# DNA-directed RNA polymerases I and III subunit RPAC1 (POLR1C) in Homo sapiens [O15160] (entries 1 to 261 of 783)

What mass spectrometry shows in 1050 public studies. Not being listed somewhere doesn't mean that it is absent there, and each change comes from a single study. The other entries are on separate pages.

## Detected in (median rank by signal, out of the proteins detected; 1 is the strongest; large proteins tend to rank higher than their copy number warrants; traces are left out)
  endothelial colony forming cells: rank 150 of 8300 (1 study)
  HEK293 Flp-In cells: rank 200 of 8400 (1 study)
  Flp-In 293 cells: rank 320 of 7700 (1 study)
  soleus muscle: rank 450 of 5800 (1 study)
  CHP-212 cells: rank 390 of 1900 (1 study)
  anterior lens capsule: rank 660 of 5500 (1 study)
  MD55A3 cells: rank 890 of 7700 (1 study)
  iPSC-derived midbrain progenitor cells: rank 850 of 6700 (1 study)
  colon cancer cells: rank 820 of 6100 (1 study)
  EGI-1 cells: rank 800 of 5800 (1 study)
  QBI-293 cells: rank 940 of 7000 (1 study)
  A431 cells: rank 890 of 6200 (4 studies, 540 to 1400)
  KM12 cells: rank 950 of 6700 (1 study)
  KM12SM cells: rank 960 of 6700 (1 study)
  urothelial cells: rank 1000 of 7500 (1 study)
  HEK293T cells (Homo sapiens with Human immunodeficiency virus 1): rank 360 of 880 (1 study)
  urothelial cells (Homo sapiens with BK polyomavirus): rank 1100 of 7500 (1 study)
  VL-17A cells: rank 1000 of 6100 (1 study)
  OE19 cells: rank 730 of 3200 (1 study)
  cholangiocytes: rank 1100 of 7500 (1 study)
  ES-2 cells: rank 900 of 4800 (1 study)
  KM12C cells: rank 1100 of 6800 (1 study)
  jejunal enteroids: rank 1100 of 6700 (1 study)
  A431/CCKBR cells: rank 790 of 3500 (1 study)
  patient-derived tumoroids: rank 1100 of 6600 (1 study)
  A2780 cells: rank 1000 of 6100 (4 studies, 780 to 1500)
  NCI-H292 cells: rank 1000 of 6000 (1 study)
  IGROV1 cells: rank 980 of 5200 (1 study)
  HEK293T cells (Homo sapiens with Human immunodeficiency virus 2): rank 410 of 890 (1 study)
  KYSE-270 cells: rank 1300 of 8300 (1 study)
  OVSAHO cells: rank 990 of 5000 (1 study)
  92-1 cells: rank 770 of 2900 (1 study)
  NCI-H23 cells: rank 1100 of 5400 (2 studies, 690 to 1500)
  DU145 cells: rank 1200 of 6200 (2 studies, 940 to 1400)
  trophectoderm-like cells: rank 1400 of 8600 (1 study)
  PC-3 and PC-3M cells: rank 760 of 2600 (1 study)
  1321N1 cells: rank 1500 of 11000 (1 study)
  K562 cells: rank 1200 of 6000 (22 studies, middle half 840 to 1700)
  MEG-01 cells: rank 1300 of 7300 (2 studies, 1000 to 1500)
  DKFZ-BT40 cells: rank 1100 of 5600 (1 study)
  SW1463 cells: rank 1400 of 8600 (1 study)
  cultured breast cell line: rank 1300 of 6900 (1 study)
  HEK293T cells: rank 1100 of 5300 (46 studies, middle half 1000 to 1500)
  OPM-2 cells: rank 1400 of 8100 (1 study)
  lymphoma cell lines: rank 1500 of 9100 (1 study)
  stem cell-derived islets: rank 1100 of 4700 (1 study)
  LP-1 cells: rank 1400 of 8100 (1 study)
  T-REx-293 cells: rank 1300 of 7100 (2 studies, 1200 to 1500)
  naive pluripotent stem cells: rank 1000 of 4300 (1 study)
  HT-29 cells: rank 1400 of 7500 (5 studies, 860 to 3500)
  HL-60 cells: rank 1200 of 5400 (5 studies, 800 to 3600)
  renal proximal tubular epithelial cells: rank 1400 of 7500 (1 study)
  SW620 cells: rank 1300 of 6500 (5 studies, 720 to 2400)
  OV81.2 cells: rank 1400 of 7200 (1 study)
  ACH-3P cells: rank 840 of 2600 (1 study)
  hESC-derived organoids: rank 1400 of 7200 (1 study)
  hematopoietic stem cells: rank 990 of 3500 (1 study)
  HT-1080 cells: rank 1200 of 5000 (5 studies, 590 to 1600)
  imBMEP-A cells: rank 1000 of 3500 (1 study)
  LS1034 cells: rank 1500 of 7900 (1 study)
  renal proximal tubular epithelial cells (Homo sapiens with BK polyomavirus): rank 1500 of 7500 (1 study)
  Merkel cell carcinoma xenograft tumor (Homo sapiens with Mus musculus): rank 1800 of 11000 (1 study)
  synovial fibroblasts: rank 1300 of 6000 (1 study)
  SK-MEL-2 cells: rank 1400 of 6600 (1 study)
  SUM159PT cells: rank 1300 of 5600 (5 studies, 620 to 3000)
  medulloblastoma tumor: rank 1600 of 8300 (1 study)
  KG-1 cells: rank 1400 of 6000 (1 study)
  embryonic stem cells: rank 1500 of 7100 (6 studies, 950 to 3800)
  H441 cells: rank 1600 of 7600 (3 studies, 1300 to 2000)
  MelJuSo cells: rank 1300 of 5000 (2 studies, 1200 to 1300)
  HEK293 cells: rank 1400 of 5900 (48 studies, middle half 1200 to 1600)
  MOLM-13 cells: rank 1400 of 5800 (3 studies, 1400 to 1600)
  OECM-1 cells: rank 1500 of 6700 (1 study)
  H4 cells: rank 1300 of 5100 (1 study)
  SK-MEL-239 cells: rank 1200 of 4700 (1 study)
  RKO cells: rank 1300 of 5200 (9 studies, middle half 1200 to 1800)
  HCT-15 cells: rank 1400 of 5900 (2 studies, 950 to 1900)
  H460 cells: rank 1300 of 4800 (2 studies, 1200 to 1300)
  JHOC-5 cells: rank 1500 of 6900 (2 studies, 1100 to 1900)
  pluripotent stem cells: rank 1400 of 5600 (1 study)
  HCT116 cells: rank 1300 of 5300 (33 studies, middle half 1100 to 1600)
  prostate cancer cells: rank 1700 of 8400 (2 studies, 1500 to 2000)
  tumor pericytes: rank 1400 of 5600 (1 study)
  NIH:OVCAR-3 cells: rank 1300 of 4900 (1 study)
  cultured adipocytes: rank 1500 of 6000 (1 study)
  A375R cells: rank 1400 of 5600 (1 study)
  SCC13 cells: rank 1300 of 4400 (1 study)
  LUHMES cells: rank 1300 of 4700 (2 studies, 1200 to 1400)
  MCF7-TR cells: rank 1100 of 3100 (1 study)
  prostate cancer organoids: rank 1600 of 7100 (1 study)
  AGS cells: rank 1400 of 5300 (3 studies, 1300 to 1500)
  induced pluripotent stem cells: rank 1700 of 7300 (18 studies, middle half 1300 to 2000)
  AMO-1 cells: rank 1400 of 5300 (1 study)
  MCF10A cells: rank 1500 of 5600 (9 studies, middle half 1400 to 1800)
  NT2 cells: rank 1500 of 6100 (2 studies, 1100 to 2000)
  NCH82 cells: rank 1000 of 2600 (1 study)
  SK-N-BE(2)-C cells: rank 1400 of 4700 (1 study)
  DLD-1 cells: rank 1200 of 3800 (9 studies, middle half 1200 to 1300)
  EA.hy926 cells: rank 1800 of 7900 (2 studies, 1700 to 1800)
  Flp-In T-REx 293 cells: rank 1800 of 8300 (1 study)
  Panc-1 cells: rank 1600 of 6200 (6 studies, 1000 to 2400)
  OMM2.3 cells: rank 1200 of 3300 (1 study)
  A375 cells: rank 1600 of 6000 (13 studies, middle half 1300 to 2000)
  HUVEC-CS cells: rank 1600 of 5900 (1 study)
  LNCaP cells: rank 1600 of 6000 (7 studies, 1100 to 3000)
  K029A cells: rank 1700 of 6600 (1 study)
  HBEC3-KT cells: rank 1400 of 4600 (1 study)
  HAP1 cells: rank 1700 of 7000 (12 studies, middle half 1300 to 2200)
  MM6 cells: rank 1600 of 5900 (1 study)
  BE(2)-C cells: rank 1500 of 5400 (2 studies, 1400 to 1600)
  SK-MEL-28 cells: rank 1700 of 7000 (2 studies, 1500 to 1900)
  bone marrow stromal stem cells: rank 1300 of 3700 (1 study)
  NCM460 cells: rank 760 of 1300 (1 study)
  LS180 cells: rank 2200 of 11000 (1 study)
  PC-3 cells: rank 1600 of 5800 (10 studies, middle half 1400 to 1600)
  CD4+ T cells: rank 1800 of 7700 (3 studies, 1400 to 3200)
  Jurkat cells: rank 1700 of 6300 (16 studies, middle half 1500 to 2000)
  SW48 cells: rank 1200 of 3400 (1 study)
  SW480 cells: rank 1700 of 6700 (8 studies, middle half 1400 to 2100)
  BeWo b30 cells: rank 1300 of 4000 (1 study)
  OVCAR-3 cells: rank 2000 of 8700 (2 studies, 1800 to 2100)
  lentoid bodies: rank 2000 of 8700 (1 study)
  endothelial cells: rank 1100 of 2700 (2 studies, 620 to 1600)
  epidermis: rank 1100 of 2600 (1 study)
  H1299 cells: rank 1800 of 7300 (3 studies, 1000 to 2200)
  JeKo-1 cells: rank 1600 of 5500 (1 study)
  LM3 cells: rank 1600 of 5300 (1 study)
  CHLA-266 cells: rank 1100 of 2700 (1 study)
  MDA-MB-415 cells: rank 1400 of 4000 (1 study)
  HepG2 cells: rank 1600 of 5800 (21 studies, middle half 1300 to 2200)
  JSQ-3 cells: rank 1200 of 3300 (1 study)
  bone marrow mesenchymal stromal cells: rank 1700 of 5800 (1 study)
  gastric cancer cell lines: rank 1900 of 7500 (1 study)
  Patu-T cells: rank 1100 of 2800 (1 study)
  THP-1 macrophages (Homo sapiens with Vaccinia virus): rank 1800 of 7200 (1 study)
  MV4-11 cells: rank 1800 of 6700 (5 studies, 1600 to 2300)
  coronary artery endothelial cells: rank 1500 of 4700 (3 studies, 1100 to 1900)
  giant cell tumor of bone cells: rank 1800 of 7000 (1 study)
  SK-N-BE(2) cells: rank 1800 of 6600 (2 studies, 1600 to 1900)
  peripheral blood leukocytes: rank 1400 of 4100 (1 study)
  ERα-CALUX cells: rank 1500 of 4700 (1 study)
  A549 cells (Homo sapiens with Influenza A virus): rank 1900 of 7100 (4 studies, 1600 to 3000)
  AML blasts: rank 1700 of 5800 (2 studies, 1300 to 2000)
  blastocyst: rank 1700 of 5800 (1 study)
  SW1990 cells: rank 1900 of 7000 (1 study)
  MO3.13 cells: rank 1100 of 2400 (2 studies, 890 to 1300)
  skin tumor: rank 1800 of 6500 (1 study)
  SCaBER cells: rank 1700 of 5400 (1 study)
  skin organoid epidermis: rank 1900 of 7100 (1 study)
  NB4 cells: rank 1600 of 4900 (2 studies, 1400 to 1700)
  Ramos cells: rank 1500 of 4500 (5 studies, 1100 to 2000)
  hTERT RPE-1 cells: rank 1900 of 7100 (3 studies, 1300 to 2900)
  acute myeloid leukemia cells: rank 1500 of 4300 (1 study)
  TT cells: rank 2000 of 8100 (1 study)
  peripheral blood leukemia cells: rank 1700 of 5600 (3 studies, 1500 to 2100)
  pancreatic islets: rank 1900 of 6900 (1 study)
  AML cells: rank 1700 of 5800 (4 studies, 1500 to 2400)
  NB1 cells: rank 2100 of 8300 (2 studies, 1900 to 2300)
  KMS-34 cells: rank 1600 of 4700 (1 study)
  brainstem organoids: rank 1300 of 3000 (1 study)
  PL-21 cells: rank 1700 of 5700 (1 study)
  PLB-985 cells: rank 1800 of 5900 (1 study)
  intestine: rank 1200 of 2600 (1 study)
  UPMD2 cells: rank 1300 of 3200 (1 study)
  22Rv1 cells: rank 1600 of 5100 (9 studies, middle half 1100 to 2200)
  KURAMOCHI cells: rank 1600 of 5100 (1 study)
  trophoblast stem cells: rank 1700 of 5200 (2 studies, 1600 to 1700)
  BT-474 cells: rank 1800 of 5800 (4 studies, 1400 to 3200)
  DKFZ-BT66 cells: rank 1800 of 5700 (1 study)
  jejunal mucosa: rank 1900 of 6400 (1 study)
  cultured cancer cells: rank 2100 of 8300 (1 study)
  HEL92.1.7 cells: rank 1800 of 5800 (1 study)
  MUTZ-3 cells: rank 1500 of 4200 (1 study)
  BLM cells: rank 2000 of 7700 (1 study)
  OCI-AML2 cells: rank 1800 of 6100 (1 study)
  Mono-Mac-6 cells: rank 1800 of 6000 (1 study)
  hepatic progenitor cells: rank 1400 of 3400 (1 study)
  EOL-1 cells: rank 1800 of 5900 (1 study)
  OCI-AML3 cells: rank 1700 of 5100 (2 studies, 1400 to 1900)
  MDA-MB-435 cells: rank 1100 of 2000 (1 study)
  GP2d cells: rank 1800 of 6200 (1 study)
  MIA PaCa-2 cells: rank 1800 of 5600 (10 studies, middle half 1400 to 2600)
  KG-1a cells: rank 1800 of 6000 (1 study)
  HK-2 cells: rank 1600 of 4600 (2 studies, 600 to 2600)
  leukemic stem/progenitor cells: rank 2100 of 7800 (1 study)
  CaOV3 cells: rank 1700 of 5000 (1 study)
  HUVEC: rank 1900 of 6300 (6 studies, 540 to 3300)
  breast tumor: rank 1600 of 4700 (4 studies, 1100 to 3400)
  peripheral blood AML blasts: rank 1800 of 5500 (1 study)
  HEL cells: rank 1800 of 5500 (1 study)
  SK-MEL-147 cells: rank 2100 of 8000 (1 study)
  Ewing sarcoma xenograft tumors (Homo sapiens with Mus musculus): rank 1800 of 5600 (1 study)
  prostate tumor orthograft (Homo sapiens with Mus musculus): rank 1300 of 3000 (1 study)
  SU.86.86 cells: rank 2100 of 7900 (1 study)
  melanoma tumor: rank 1200 of 2700 (1 study)
  PSN1 cells: rank 2300 of 8900 (1 study)
  mobilized peripheral blood CD34+ cells: rank 2200 of 8300 (1 study)
  CD34+ hematopoietic stem/progenitor cells: rank 2000 of 7000 (1 study)
  U2OS cells: rank 1700 of 5000 (19 studies, middle half 1400 to 1900)
  THP-1 cells: rank 1700 of 5000 (16 studies, middle half 1500 to 1900)
  SK-N-BE(2) cells (Homo sapiens with Human alphaherpesvirus 3): rank 1800 of 5600 (1 study)
  MDA-MB-231 cells: rank 1600 of 4600 (34 studies, middle half 1400 to 2100)
  THP-1 cells (Homo sapiens with Semliki Forest virus): rank 1700 of 4900 (1 study)
  EBC-1 cells: rank 1700 of 5000 (2 studies, 980 to 2500)
  high-grade glioma: rank 1400 of 3500 (2 studies, 740 to 2100)
  Hep3B2.1-7 cells: rank 2000 of 6600 (1 study)
  UT-7 cells: rank 1900 of 5900 (1 study)
  HK-2 cells (Homo sapiens with Severe acute respiratory syndrome coronavirus 2): rank 1600 of 4300 (1 study)
  Huh7 cells (Homo sapiens with MERS coronavirus): rank 2000 of 6900 (1 study)
  HGEK-16 gingival keratinocytes (Homo sapiens with Aggregatibacter aphrophilus with Aggregatibacter actinomycetemcomitans): rank 1400 of 3300 (1 study)
  A549 cells: rank 1900 of 6300 (26 studies, middle half 1400 to 2500)
  HepAD38 cells: rank 1600 of 4400 (1 study)
  osteosarcoma cells: rank 2100 of 7100 (1 study)
  MKL-1 cells (Homo sapiens with Merkel cell polyomavirus): rank 1500 of 3900 (1 study)
  neural progenitor cells: rank 2000 of 6500 (4 studies, 1400 to 2300)
  SET-2 cells: rank 1900 of 5900 (1 study)
  RD cells (Homo sapiens with Enterovirus A71): rank 1300 of 2600 (1 study)
  MCF-7 cells: rank 1700 of 4800 (28 studies, middle half 1400 to 2100)
  Huh7 cells: rank 2100 of 7400 (9 studies, middle half 1700 to 2300)
  Calu-3 cells: rank 2200 of 7400 (2 studies, 1700 to 2700)
  A549-ACE2 cells (Homo sapiens with Severe acute respiratory syndrome coronavirus 2): rank 1900 of 5700 (3 studies, 1000 to 2000)
  head and neck squamous cell carcinoma tumor: rank 2400 of 9200 (1 study)
  OCI-AML5 cells: rank 1900 of 5900 (1 study)
  MNT-1 cells: rank 1900 of 5800 (2 studies, 1900 to 2000)
  SK-BR-3 cells: rank 1900 of 5600 (3 studies, 1600 to 2900)
  colorectal adenoma: rank 1800 of 5200 (2 studies, 1600 to 2100)
  NT2-D1 cells: rank 1800 of 4800 (1 study)
  SU-DIPGXIII cells: rank 1300 of 2600 (1 study)
  AC16 cells: rank 2000 of 6500 (2 studies, 1800 to 2300)
  ME-1 cells: rank 1900 of 5800 (1 study)
  H9 embryonic stem cells: rank 1700 of 4600 (1 study)
  neural stem cells: rank 2300 of 8400 (2 studies, 1700 to 2900)
  BEAS-2B cells: rank 1800 of 5100 (2 studies, 1700 to 2000)
  SH-SY5Y cells: rank 2200 of 7300 (14 studies, middle half 1700 to 3400)
  WM239A cells: rank 2200 of 7200 (1 study)
  HBLAK cells: rank 1300 of 2400 (1 study)
  RPMI-8226 cells: rank 1800 of 4900 (3 studies, 820 to 2300)
  CD8+ T cells: rank 1300 of 2800 (2 studies, 1200 to 1500)
  LX-2 cells: rank 2200 of 7300 (2 studies, 1400 to 3000)
  OCI cells: rank 1300 of 2600 (1 study)
  limbal epithelial stem cells: rank 1600 of 4100 (1 study)
  colorectal cancer organoids: rank 2000 of 6200 (3 studies, 1800 to 2100)
  T cells: rank 1600 of 3700 (3 studies, 1200 to 2000)
  HEK293T cells (Homo sapiens with Severe acute respiratory syndrome coronavirus 2): rank 1900 of 5200 (1 study)
  colon organoids: rank 1500 of 3300 (3 studies, 1500 to 1700)
  medulloblastoma: rank 2300 of 7700 (2 studies, 1600 to 3000)
  small airway: rank 1300 of 2600 (1 study)
  RS4;11 cells: rank 2000 of 5800 (1 study)
  SNU-C5 cells (Homo sapiens with Escherichia coli): rank 2500 of 9100 (1 study)
  cancer cell lines: rank 2200 of 6900 (2 studies, 1600 to 2800)
  NCI-H1975 cells: rank 1900 of 5500 (2 studies, 1600 to 2300)
  SW480 and SW620 cells: rank 1600 of 3700 (1 study)
  1411H cells: rank 1200 of 2100 (1 study)
  WPMY-1 cells: rank 1500 of 3100 (1 study)
  Caki-1 cells: rank 1500 of 3400 (1 study)
  MOLT-4 cells: rank 2000 of 5600 (2 studies, 1800 to 2200)
  H1944 cells: rank 1400 of 2700 (1 study)
  UPMM3 cells: rank 1500 of 3200 (1 study)
  LNCaP AI cells: rank 2200 of 6700 (1 study)
  SNU-423 cells: rank 2100 of 6600 (1 study)
  ML-2 cells: rank 2000 of 5800 (1 study)